Proteins in extracellular vesicles released by Chlamydomonas reinhardtii cultures [1-358 of 1435]

Extracellular vesicles were isolated from the culture medium of the green alga Chlamydomonas reinhardtii grown in TAP medium under continuous light. Samples came from three culture states: logarithmic growth, three days of nitrogen depletion, and a late plateau (stationary) stage after eight days of continuous culture. Vesicle proteins were quantified by iTRAQ labelling and LC-MS/MS, and this page combines the three culture states.

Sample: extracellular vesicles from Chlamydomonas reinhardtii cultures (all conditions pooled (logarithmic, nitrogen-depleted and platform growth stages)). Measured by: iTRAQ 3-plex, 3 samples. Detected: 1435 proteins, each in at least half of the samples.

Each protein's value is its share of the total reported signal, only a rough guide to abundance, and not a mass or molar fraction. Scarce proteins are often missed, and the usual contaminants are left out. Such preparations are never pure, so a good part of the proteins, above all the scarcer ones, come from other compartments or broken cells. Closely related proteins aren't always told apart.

gene,description,amount (%)
CHLRE_09g392867v5,Uncharacterized protein,3.3
CHLRE_10g434600v5,Ion transport domain-containing protein,1.6
CHLRE_18g750047v5,Uncharacterized protein,1.5
CHLRE_07g340450v5,Fibrocystin-L,1.3
CHLRE_07g321400v5,Uncharacterized protein,1.1
EEF1,Eukaryotic translation elongation factor 1 alpha 1,1.1
MST1,Mastigoneme-like flagellar protein,0.93
CHLRE_10g458350v5,Chitinase,0.92
CHLRE_06g258800v5,Pherophorin domain-containing protein,0.89
rbcL,Ribulose bisphosphate carboxylase large chain,0.77
CHLRE_09g394200v5,FAS1 domain-containing protein,0.75
CHLRE_02g145100v5,Calcium-transporting ATPase,0.74
CHLRE_09g390615v5,Fungal lipase-type domain-containing protein,0.71
CHLRE_13g574900v5,"1,3-beta-glucan synthase",0.7
CHLRE_06g250300v5,Cytoplasmic dynein 2 heavy chain 1,0.64
CHLRE_17g715300v5,Polycystin cation channel PKD1/PKD2 domain-containing protein,0.54
CHLRE_12g505350v5,Calcium-transporting ATPase,0.52
PMA2,Plasma membrane ATPase,0.5
METE,Cobalamin-independent methionine synthase,0.5
CHLRE_14g614850v5,Flagellar associated protein,0.49
CHLRE_16g663200v5,cGMP-dependent protein kinase,0.48
CHLRE_12g544450v5,Flagellar associated protein,0.48
CHLRE_13g569550v5,Polycystin cation channel PKD1/PKD2 domain-containing protein,0.47
CHLRE_14g616700v5,Uncharacterized protein,0.46
CHLRE_14g632450v5,Kazal-like domain-containing protein,0.46
CHLRE_14g620702v5,Pherophorin domain-containing protein,0.45
SAH1,Adenosylhomocysteinase,0.44
CHLRE_13g577352v5,Uncharacterized protein,0.4
CHLRE_12g492700v5,FAS1 domain-containing protein,0.4
CHLRE_07g330750v5,Pherophorin domain-containing protein,0.39
CHLRE_01g004350v5,BRO1 domain-containing protein,0.39
CHLRE_16g693600v5,Hydroxyproline-rich cell wall protein,0.39
CHLRE_17g703900v5,Uncharacterized protein,0.39
CHLRE_05g238650v5,Pherophorin domain-containing protein,0.38
PHC3,Cell wall protein pherophorin-C3,0.38
CHLRE_01g005050v5,Golgi apparatus protein 1,0.38
CHLRE_01g010400v5,Uncharacterized protein,0.38
CPKG1,cGMP-dependent protein kinase,0.37
CHLRE_17g705500v5,Pherophorin domain-containing protein,0.36
CHLRE_17g747247v5,AAA+ ATPase domain-containing protein,0.35
EFG2,Elongation factor 2,0.35
CHLRE_09g399400v5,Fungal lipase-type domain-containing protein,0.34
CHLRE_24g755997v5,Pherophorin domain-containing protein,0.33
CHLRE_17g717850v5,Pherophorin domain-containing protein,0.33
CHLRE_05g234550v5,fructose-bisphosphate aldolase,0.33
CHLRE_12g512000v5,Golgi apparatus protein 1,0.33
CHLRE_11g468359v5,Pherophorin domain-containing protein,0.32
CHLRE_06g278212v5,Uncharacterized protein,0.31
PMH1,Plasma membrane ATPase,0.31
CHLRE_12g529651v5,60S ribosomal protein L7a,0.31
CHLRE_01g002500v5,Uncharacterized protein,0.3
CHLRE_17g730550v5,Endoglucanase,0.3
PHOT,Phototropin,0.3
rps3,Small ribosomal subunit protein uS3c,0.29
CHLRE_06g298500v5,Uncharacterized protein,0.29
CHLRE_02g077750v5,Flagellar associated protein,0.29
CHLRE_02g077850v5,Uncharacterized protein,0.29
HTB20,Histone H2B,0.29
CHLRE_02g101400v5,Clathrin heavy chain,0.28
CHLRE_10g439850v5,Transmembrane 9 superfamily member,0.28
CHLRE_04g215250v5,Uncharacterized protein,0.28
HFO4,Histone H4,0.28
CHLRE_17g717900v5,Pherophorin domain-containing protein,0.27
IFT144,Intraflagellar transport protein 144,0.27
CHLRE_02g102250v5,40S ribosomal protein S3,0.27
CHLRE_16g665450v5,MIR domain-containing protein,0.27
IFT122,Intraflagellar transport protein 122,0.27
CHLRE_13g568650v5,40S ribosomal protein S3a,0.27
RPL13,60S ribosomal protein L13,0.27
IDA5,Actin,0.26
PHC4,Cell wall protein pherophorin-C4,0.26
CHLRE_04g222700v5,Elongation factor EF-3,0.26
CHLRE_17g708750v5,Uncharacterized protein,0.26
CHLRE_14g613950v5,ABC transporter domain-containing protein,0.25
CHLRE_06g268800v5,Uncharacterized protein,0.25
CHLRE_12g536000v5,Phospholipid-transporting ATPase,0.25
CHLRE_16g693601v5,Hydroxyproline-rich cell wall protein,0.25
PSBO,Oxygen-evolving enhancer protein 1 of photosystem II,0.25
CHLRE_16g687966v5,SAM domain-containing protein,0.25
CHLRE_01g021500v5,Choline transporter-like protein,0.25
CHLRE_14g618400v5,ABC transporter domain-containing protein,0.25
MMP3,Matrix metalloproteinase,0.25
CHLRE_08g362100v5,PAS domain-containing protein,0.24
CHLRE_06g272250v5,Pherophorin domain-containing protein,0.24
TUA1,Tubulin alpha chain,0.24
CHLRE_02g077550v5,Pherophorin domain-containing protein,0.24
VLE,Subtilase-like serine protease,0.24
RPS19,Ribosomal protein S19,0.24
CHLRE_17g710300v5,Pherophorin domain-containing protein,0.23
CHLRE_08g362650v5,Uncharacterized protein,0.23
CHLRE_04g221450v5,Pherophorin domain-containing protein,0.23
RPL18a,60S ribosomal protein L18a,0.23
CHLRE_17g718900v5,EF-hand domain-containing protein,0.23
CHLRE_12g489300v5,EGF-like domain-containing protein,0.22
PDI2,Protein disulfide isomerase,0.22
CHLRE_11g475150v5,Uncharacterized protein,0.22
TUB1,Tubulin beta chain,0.22
CHLRE_02g081050v5,Flagellar associated protein,0.22
atpA,"ATP synthase subunit alpha, chloroplastic",0.22
CHLRE_09g396100v5,Pherophorin domain-containing protein,0.22
CHLRE_09g396772v5,Peptidase M11 gametolysin domain-containing protein,0.21
CHLRE_11g468800v5,Pherophorin domain-containing protein,0.21
CHLRE_07g344400v5,Phosphoglycerate dehydrogenase,0.21
rpoC2,DNA-directed RNA polymerase subunit beta'',0.21
CDPK1,Calcium-dependent protein kinase 1,0.21
CHLRE_09g394436v5,Inorganic pyrophosphatase,0.2
RPL3,Ribosomal protein L3,0.2
CHLRE_06g272050v5,Phosphoglycerate mutase,0.2
RPL17,Ribosomal protein L17,0.2
CHLRE_02g110350v5,C2 domain-containing protein,0.2
CHLRE_17g718500v5,Peptidase M11 gametolysin domain-containing protein,0.19
CHLRE_13g591900v5,Mitochondrial cardiolipin hydrolase,0.19
CHLRE_05g234700v5,Pyruvate kinase,0.19
CHLRE_03g155300v5,Pherophorin domain-containing protein,0.19
CHLRE_01g029750v5,adenylate kinase,0.19
CHLRE_10g456600v5,Uncharacterized protein,0.19
HTR41,Histone H3,0.19
VPS37,Subunit of the ESCRT-I complex,0.18
CHLRE_02g094450v5,Pherophorin domain-containing protein,0.18
RPL10a,Ribosomal protein,0.18
CHLRE_06g250200v5,S-adenosylmethionine synthase,0.18
RPL14,Ribosomal protein L14,0.18
CHLRE_08g363100v5,Chitin-binding type-2 domain-containing protein,0.18
CHLRE_02g095150v5,Pherophorin domain-containing protein,0.18
HSP70A,Heat shock protein 70A,0.18
CHLRE_12g506750v5,Pherophorin domain-containing protein,0.18
CHLRE_10g432450v5,Uncharacterized protein,0.17
CHLRE_02g099350v5,SRCR domain-containing protein,0.17
FAP118,Flagellar associated protein,0.17
FOX1,Ferroxidase-like protein,0.17
CHLRE_09g410050v5,Sodium/potassium exporting P-type ATPase 1,0.17
MDH2,Malate dehydrogenase,0.17
RACK1,Receptor of activated protein kinase C 1,0.17
CHLRE_10g451752v5,Pherophorin domain-containing protein,0.17
CHLRE_01g039250v5,Small ribosomal subunit protein uS5,0.17
CHLRE_13g565850v5,Coatomer subunit alpha,0.17
CHLRE_01g027950v5,Uncharacterized protein,0.17
CHLRE_11g467616v5,Intraflagellar transport protein 56,0.16
MMP13,Matrix metalloproteinase-like protein,0.16
CHLRE_06g309900v5,Tyrosine-protein kinase ephrin type A/B receptor-like domain-containing protein,0.16
rps2-1,Small ribosomal subunit protein uS2c,0.16
CHLRE_02g120150v5,Ribulose bisphosphate carboxylase small chain,0.16
CHLRE_01g042750v5,"Aconitate hydratase, mitochondrial",0.16
CHLRE_09g388850v5,Calcium-transporting ATPase,0.16
CHLRE_19g750597v5,Calcium-dependent protein kinase,0.16
CYN19-2,Peptidyl-prolyl cis-trans isomerase,0.16
CHLRE_09g393450v5,FAS1 domain-containing protein,0.16
CHLRE_09g398900v5,Vegetative cell wall protein gp1,0.16
RPL9,Ribosomal protein L9,0.16
GAS28,"Hydroxyproline-rich glycoprotein, stress-induced",0.15
CHLRE_06g278170v5,FAS1 domain-containing protein,0.15
PP2C4,Protein phosphatase 2C-like protein,0.15
CHLRE_06g279700v5,G8 domain-containing protein,0.15
CHLRE_11g482001v5,Uncharacterized protein,0.15
CHLRE_07g349200v5,Uncharacterized protein,0.15
RPP0,60S acidic ribosomal protein P0,0.15
FAS3,Fasciclin-like protein,0.15
CHLRE_17g696700v5,Pherophorin domain-containing protein,0.15
CHLRE_03g204150v5,Intraflagellar transport protein 80,0.15
CHLRE_03g170150v5,C2 domain-containing protein,0.15
CHLRE_12g550850v5,PsbP C-terminal domain-containing protein,0.15
CHLRE_10g456100v5,NAD(P)H dehydrogenase (quinone),0.15
CHLRE_02g145950v5,Apple domain-containing protein,0.15
CHLRE_12g535851v5,Uncharacterized protein,0.15
RPS4,40S ribosomal protein S4,0.15
CHLRE_06g299100v5,Uncharacterized protein,0.15
Rap38,38 kDa ribosome-associated protein,0.14
RPS6,40S ribosomal protein S6,0.14
RPS9,"Ribosomal protein S9, component of cytosolic 80S ribosome and 40S small subunit",0.14
CHLRE_17g717950v5,Pherophorin domain-containing protein,0.14
CHLRE_09g390578v5,Ion transport domain-containing protein,0.14
CHLRE_06g298650v5,RNA helicase,0.14
IFT88,Intraflagellar transport particle protein 88,0.14
AAI1,Acetohydroxy acid isomeroreductase,0.14
CHLRE_09g392500v5,BAR domain-containing protein,0.14
CHLRE_09g409901v5,Pherophorin domain-containing protein,0.14
CHLRE_12g537800v5,60S ribosomal protein L7,0.14
PDI,Protein disulfide-isomerase,0.14
CHLRE_13g572750v5,Amine oxidase,0.14
CHLRE_09g397660v5,Apple domain-containing protein,0.14
CHLRE_06g278125v5,Uncharacterized protein,0.14
RPL10,Ribosomal protein L10,0.13
RPL35a,Ribosomal protein L35a,0.13
CHLRE_12g551352v5,Amine oxidase domain-containing protein,0.13
CHLRE_01g047265v5,Pherophorin domain-containing protein,0.13
ICL1,Isocitrate lyase,0.13
CHLRE_03g200050v5,EF-hand domain-containing protein,0.13
RPS24,40S ribosomal protein S24,0.13
CHLRE_02g113200v5,Glutamine synthetase,0.13
FTT1,14-3-3 protein,0.13
CHLRE_03g174200v5,BTB domain-containing protein,0.13
RPS13,Ribosomal protein S13,0.13
CHLRE_02g094600v5,CUB domain-containing protein,0.13
VPS4,AAA-ATPase of VPS4/SKD1 family,0.13
h43,Fe-assimilating protein 1,0.13
CHLRE_12g554100v5,Uncharacterized protein,0.13
CK1,Ser/thr kinase,0.13
CHLRE_03g155750v5,C-type lectin domain-containing protein,0.13
RPL4,Ribosomal protein L4,0.13
PSRP-3,Plastid-specific ribosomal protein 3,0.13
RPS16,Ribosomal protein S16,0.13
VFL2,Centrin,0.12
CHLRE_16g657350v5,Uncharacterized protein,0.12
FAP214,Flagellar associated protein,0.12
CHLRE_06g299150v5,Pherophorin domain-containing protein,0.12
ATPvA1,"Vacuolar ATP synthase, subunit A",0.12
CHLRE_12g532550v5,60S ribosomal protein L13a,0.12
CHLRE_06g260950v5,Uncharacterized protein,0.12
CHLRE_06g273100v5,Chitin-binding type-4 domain-containing protein,0.12
shmt,Serine hydroxymethyltransferase,0.12
CHLRE_11g467599v5,Uncharacterized protein,0.12
atpB,"ATP synthase subunit beta, chloroplastic",0.12
CHLRE_09g391801v5,Peptidase M43 pregnancy-associated plasma-A domain-containing protein,0.12
RPS10,Ribosomal protein S10,0.12
CHLRE_13g566650v5,Long-chain-fatty-acid--CoA ligase,0.12
FAP259,Flagellar associated protein,0.12
RPS18,Ribosomal protein S18,0.12
CHLRE_18g749447v5,ACT domain-containing protein,0.12
PRPS13,Plastid ribosomal protein S13,0.12
CHLRE_09g396800v5,Uncharacterized protein,0.11
CHLRE_17g735350v5,Uncharacterized protein,0.11
CHLRE_16g677205v5,Alpha-2-macroglobulin domain-containing protein,0.11
CHLRE_02g141400v5,"Phosphoenolpyruvate carboxykinase, splice variant",0.11
SRP35,SR protein factor,0.11
CHLRE_06g293950v5,Serine hydroxymethyltransferase,0.11
erb14,14-3-3 protein,0.11
RPL23a,Ribosomal protein L23a,0.11
PSBQ,Oxygen evolving enhancer protein 3,0.11
FLA10,Kinesin-like protein,0.11
CHLRE_12g525200v5,Nucleolar protein 56,0.11
CHLRE_05g238687v5,Pherophorin domain-containing protein,0.11
CHLRE_05g241350v5,ABC transporter domain-containing protein,0.11
CHLRE_06g270500v5,Endoglucanase,0.11
rpoB1,DNA-directed RNA polymerase subunit beta N-terminal section,0.11
CHLRE_06g309951v5,C-type lectin domain-containing protein,0.11
CHLRE_16g680250v5,Uncharacterized protein,0.11
CHLRE_17g697300v5,Peptidase C1A papain C-terminal domain-containing protein,0.11
RPL27a,Ribosomal protein L27a,0.11
CHLRE_10g433800v5,Uncharacterized protein,0.11
NOP1,"Nucleolar protein, component of C/D snoRNPs",0.11
RPS11,Ribosomal protein S11,0.11
CHLRE_17g746597v5,Carboxypeptidase,0.11
CHLRE_12g493250v5,cGMP-dependent protein kinase,0.11
CHLRE_06g275100v5,RRM domain-containing protein,0.11
UBA1,Ubiquitin-activating enzyme E1,0.11
CHLRE_17g723600v5,IFT81 calponin homology domain-containing protein,0.11
VAMP72,"R-SNARE protein, VAMP72-family",0.11
GDIC1,Guanosine nucleotide diphosphate dissociation inhibitor,0.11
CHLRE_09g396438v5,Uncharacterized protein,0.11
CHLRE_05g245950v5,Dynamin-related GTPase,0.1
CHLRE_02g102050v5,Uncharacterized protein,0.1
CHLRE_03g172950v5,Uncharacterized protein,0.1
CHLRE_14g616650v5,Uncharacterized protein,0.1
RPL36,60S ribosomal protein L36,0.1
CHLRE_02g091100v5,Ribosomal protein L15,0.1
RPL5,Ribosomal protein L5,0.1
FAP191,"Flagellar associated protein, quinone reductase-like protein",0.1
CHLRE_06g284900v5,Peptidyl-prolyl cis-trans isomerase,0.1
RPS15a,Ribosomal protein S15a,0.1
CHLRE_13g584450v5,Leucine-rich repeat-containing N-terminal plant-type domain-containing protein,0.1
AGS1,Argininosuccinate synthase,0.1
CHLRE_05g232600v5,Peptidase M11 gametolysin domain-containing protein,0.1
FEA2,Fe-assimilating protein 2,0.1
CHLRE_12g528000v5,CBS domain-containing protein,0.1
THF1,Inositol phosphatase-like protein,0.1
CHLRE_03g204500v5,Uncharacterized protein,0.1
CHLRE_01g002787v5,Chitinase,0.1
RPL6,Ribosomal protein L6,0.099
CHLRE_17g701500v5,DnaJ-like protein,0.098
RABD1,Small rab-related GTPase,0.098
CHLRE_09g390350v5,Protein-tyrosine sulfotransferase,0.097
CHLRE_12g495850v5,3-oxoacyl-[acyl-carrier-protein] reductase,0.097
CHLRE_04g214500v5,Isocitrate dehydrogenase,0.097
CHLRE_14g625600v5,PKD/REJ-like domain-containing protein,0.096
ACS3,Acetyl-coenzyme A synthetase,0.096
CHLRE_16g658800v5,C-type lectin domain-containing protein,0.096
CHLRE_10g419950v5,SAM domain-containing protein,0.096
TRK1,Transketolase,0.096
CHLRE_17g724750v5,EF-hand domain-containing protein,0.095
CHLRE_16g653450v5,BAR domain-containing protein,0.095
CHLRE_12g522550v5,Kinesin-like protein,0.095
CHLRE_16g685250v5,Peptidase S8/S53 domain-containing protein,0.094
PHOA,"Alpha-1,4 glucan phosphorylase",0.094
CHLRE_03g185550v5,"Sedoheptulose-1,7-bisphosphatase, chloroplastic",0.094
CHLRE_13g567700v5,Histone H2A,0.094
CHLRE_13g577950v5,Charged multivesicular body protein 5,0.094
CHLRE_09g416350v5,Nucleosome assembly protein,0.093
CHLRE_08g365300v5,Uncharacterized protein,0.093
CHLRE_12g544400v5,non-specific serine/threonine protein kinase,0.093
CHLRE_01g050700v5,Uncharacterized protein,0.093
CHLRE_01g016050v5,MPN domain-containing protein,0.092
RPL30,Ribosomal protein L30,0.092
RPL40,Ribosomal protein L40,0.092
PRPL17,Plastid ribosomal protein L17,0.092
PGK1,Phosphoglycerate kinase,0.092
CHLRE_03g168150v5,Protein kinase domain-containing protein,0.091
CCT3,T-complex protein 1 subunit gamma,0.091
CHLRE_03g160500v5,Lysine--tRNA ligase,0.091
CHLRE_15g635950v5,EGF-like domain-containing protein,0.091
CHLRE_03g192350v5,Kelch repeat protein,0.09
CHLRE_16g680300v5,Uncharacterized protein,0.09
CHLRE_11g477950v5,ADP-ribosylglycohydrolase,0.09
MSD3,Chloroplast Mn superoxide dismutase,0.09
FAP162,Flagellar associated protein,0.09
CAT1,Catalase,0.089
RPS7,40S ribosomal protein S7,0.089
CHLRE_10g441400v5,Nop domain-containing protein,0.089
EZY10,Adrenodoxin reductase,0.088
CHLRE_07g351050v5,Uncharacterized protein,0.088
RPS8,40S ribosomal protein S8,0.088
CHLRE_12g483950v5,Malate dehydrogenase,0.087
VSP3,Extracellular matrix protein,0.087
CHLRE_01g013700v5,Uncharacterized protein,0.087
UGD2,UDP-glucose 6-dehydrogenase,0.086
COPB2,Coatomer subunit beta,0.085
CHLRE_08g364300v5,VWFA domain-containing protein,0.085
CHLRE_01g022650v5,Beta-ureidopropionase,0.084
CEP2,Cysteine endopeptidase,0.084
ATPC,Chloroplast ATP synthase gamma chain,0.084
CHLRE_04g217550v5,Eukaryotic translation initiation factor 3 subunit C,0.084
CHLRE_06g279400v5,Carboxypeptidase,0.084
CHLRE_06g305750v5,C2 domain-containing protein,0.084
LHCBM6,"Chlorophyll a-b binding protein, chloroplastic",0.083
CHLRE_16g691450v5,Uncharacterized protein,0.083
CHLRE_05g241900v5,Uncharacterized protein,0.082
CHLRE_09g388500v5,Rubisco LSMT substrate-binding domain-containing protein,0.082
RPS29,Ribosomal protein S29,0.081
CHLRE_02g144005v5,Uncharacterized protein,0.081
CHLRE_16g677000v5,Uncharacterized protein,0.081
RPL19,Ribosomal protein L19,0.081
CHLRE_08g358580v5,"Carbamoyl phosphate synthase arginine-specific large chain, chloroplastic",0.08
CHLRE_09g395769v5,Uncharacterized protein,0.08
CHLRE_16g661750v5,Calcium/calmodulin-dependent protein kinase II association-domain domain-containing protein,0.08
CHLRE_09g409350v5,Uncharacterized protein,0.08
EZY11,UDP-Glucose:protein transglucosylase,0.08
CHLRE_16g665364v5,Gliding motility related CaM kinase,0.079
CHLRE_09g389050v5,Pherophorin domain-containing protein,0.079
CHLRE_12g503500v5,Golgi apparatus protein 1,0.079
CHLRE_09g406600v5,Uncharacterized protein,0.078
FAP204,Obg-like ATPase 1,0.078
CDC48,Flagellar associated protein,0.078
CHLRE_01g025350v5,YdbS-like PH domain-containing protein,0.078
BIP1,Binding protein 1,0.077
RPL32,Ribosomal protein L32,0.077
CHLRE_01g048950v5,Uridine 5'-monophosphate synthase,0.077
CHLRE_10g421950v5,WW domain-containing protein,0.077
CYN38,"Peptidyl-prolyl cis-trans isomerase, cyclophilin-type",0.076
RAN1,GTP-binding nuclear protein,0.076
CHLRE_02g087250v5,Uncharacterized protein,0.076
CHLRE_12g560950v5,"Photosystem I reaction center subunit V, chloroplastic",0.076
CHLRE_05g240700v5,SRCR domain-containing protein,0.075
CHLRE_10g435400v5,IST1-like protein,0.075
CHLRE_03g145127v5,PLD phosphodiesterase domain-containing protein,0.075
CHLRE_10g423850v5,SRCR domain-containing protein,0.075
CHLRE_03g198200v5,"1,3-beta-glucan synthase",0.075
CHLRE_04g217921v5,Coatomer subunit beta,0.075
CHLRE_17g728300v5,Calpain catalytic domain-containing protein,0.074
CHLRE_04g232402v5,Uncharacterized protein,0.074

Many top entries are flagellar membrane and ciliary proteins, including the mastigoneme protein MST1, polycystin-type PKD1/PKD2 channels and cytoplasmic dynein 2 heavy chain, and intraflagellar transport protein 56 is also detected. This fits the known budding of ectosomes from Chlamydomonas flagella, and a BRO1-domain protein (an ALIX-like ESCRT component) is also detected. Numerous pherophorin and hydroxyproline-rich cell wall glycoproteins rank high, and some may be shed wall material that co-purifies with the vesicles rather than vesicle cargo.